## Hint2, Histidine triad nucleotide binding protein 2, Rattus norvegicus [D4AB01]

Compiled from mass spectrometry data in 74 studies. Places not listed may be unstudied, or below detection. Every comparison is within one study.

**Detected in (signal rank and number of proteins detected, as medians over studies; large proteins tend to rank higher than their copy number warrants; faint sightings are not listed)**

• kidney: #260 of 6200 (4 studies, 230 to 470)
• kidney tubules: #310 of 5900 (1 study)
• cerebellum molecular layer: #300 of 5100 (1 study)
• cerebellar white matter: #340 of 4900 (1 study)
• atrial cardiomyocytes: #360 of 4400 (1 study)
• right ventricle: #400 of 5300 (1 study)
• right atrium: #430 of 5700 (1 study)
• left ventricle: #430 of 5400 (1 study)
• bone marrow mesenchymal stromal cells: #550 of 7300 (1 study)
• left atrium: #490 of 5600 (1 study)
• glomerulus: #540 of 6200 (1 study)
• submandibular gland: #560 of 4700 (1 study)
• liver: #530 of 3700 (7 studies, 320 to 1400)
• Sertoli cells: #610 of 4400 (1 study)
• heart: #660 of 4400 (7 studies, 360 to 1300)
• heart left ventricle: #680 of 3300 (5 studies, 400 to 2400)
• primary hepatocytes: #560 of 2200 (1 study)
• lung: #1100 of 7600 (2 studies, 890 to 1400)
• cerebral cortex: #820 of 3900 (1 study)
• frontal cortex: #1000 of 5800 (2 studies, 790 to 1200)
• prostate: #850 of 3900 (1 study)
• INS-1E cells: #1100 of 6300 (2 studies, 1100 to 1200)
• brain: #820 of 3300 (5 studies, 570 to 1100)
• nucleus accumbens: #1200 of 5900 (2 studies, 1100 to 1300)
• cardiomyocytes: #1000 of 4000 (3 studies, 590 to 2000)
• hippocampus: #1100 of 4600 (8 studies, middle half 960 to 1400)
• spinal dorsal horn: #720 of 1700 (1 study)
• visual cortex: #800 of 1900 (1 study)
• testis: #1200 of 4400 (2 studies, 1200 to 1300)
• spinal cord: #1600 of 6700 (2 studies, 1500 to 1700)
• cardiac fibroblasts: #1000 of 2800 (1 study)
• colon: #840 of 1800 (1 study)
• cortical neurons: #1400 of 4700 (1 study)
• cochlea: #980 of 2000 (1 study)
• neocortex: #1300 of 3300 (1 study)
• neurointermediate lobe of pituitary: #2000 of 7400 (2 studies, 1900 to 2100)
• PC12 cells: #1500 of 3900 (1 study)
• NR8383 cells: #2000 of 6000 (1 study)
• medial amygdala: #1800 of 4500 (1 study)
• skeletal muscle: #1700 of 3400 (1 study)
• thymus: #2000 of 3800 (1 study)
• spermatocytes: #2200 of 4300 (1 study)
• astrocytes: #2300 of 3700 (1 study)
• medial prefrontal cortex: #2700 of 4500 (1 study)
• R28 cells: #2600 of 4200 (1 study)
• trigeminal ganglion: #2900 of 4800 (1 study)
• INS-1 cells: #3400 of 5000 (1 study)

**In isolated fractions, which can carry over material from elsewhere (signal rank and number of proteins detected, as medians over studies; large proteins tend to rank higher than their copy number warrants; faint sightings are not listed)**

• primary hepatocytes, culture medium: #91 of 720 (1 study)
• INS-1E cells, membranes: #500 of 9300 (1 study)
• frontal cortex, synaptosomes: #980 of 6700 (1 study)
• striatum, membranes: #690 of 2400 (1 study)
• INS-1E cells, nucleus: #2000 of 9300 (1 study)

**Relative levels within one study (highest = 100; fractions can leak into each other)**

• kidney 100, testis 21, lung 19, skeletal muscle 13
• kidney 100, liver 78, brain 33, testis 19
• angiotumoroids 100, microvascular fragment spheroids 68, tumor cell spheroids 46
• fractions of INS-1E cells: membranes 100, whole 50, nucleus 21, cytoplasm 2

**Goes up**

• angiotumoroid (tumor cells plus microvascular fragments) vs tumor cell spheroid, in angiotumoroids of primary rat breast tumor cells co-cultured with adipose-derived microvascular fragments in low-attachment culture vs spheroids of primary rat breast tumor cells grown in low-attachment culture: 1.9x (n=4)
• 3 days of differentiation vs undifferentiated myoblasts, in membrane-enriched fraction of rat L6 myoblast cell line differentiated into myotubes: 1.6x (n=3)
• 7-day myotubes vs undifferentiated myoblasts, in membrane-enriched fraction of rat L6 myoblast cell line differentiated into myotubes: 2.4x (n=3)
• pork protein diet vs casein diet, in liver of male Sprague-Dawley rats: 1.7x (n=10)
• Torin1 vs untreated, wild type, in rat RCS chondrosarcoma cells: 1.6x (n=4)

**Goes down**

• myocardial infarction vs sham operation, 15 days after operation, in heart tissue of rats: 1.6x (n=3)
• Tbx18 transduction vs GFP transduction, in neonatal rat ventricular myocytes in culture: 1.5x (n=5)

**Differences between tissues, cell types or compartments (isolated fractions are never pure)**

• brain vs liver, in Rattus norvegicus: 2.2x lower (n=3)
• cytoplasm vs total lysate, in Rattus norvegicus INS-1E cells: 32x lower (n=3)
• membrane fraction vs total lysate, in Rattus norvegicus INS-1E cells: 1.7x higher (n=3)
• nucleus vs total lysate, in Rattus norvegicus INS-1E cells: 2.1x lower (n=3)
• tubules vs glomeruli, after ex vivo perifusion, in Rattus norvegicus: 2.3x higher (n=3)
• lung vs kidney, in Rattus norvegicus: 5.5x lower (n=4)
• leg muscle vs kidney, in Rattus norvegicus: 7.2x lower (n=4)
• testis vs kidney, in Rattus norvegicus: 4.6x lower (n=4)
• testis vs liver, in Rattus norvegicus: 3.7x lower (n=3)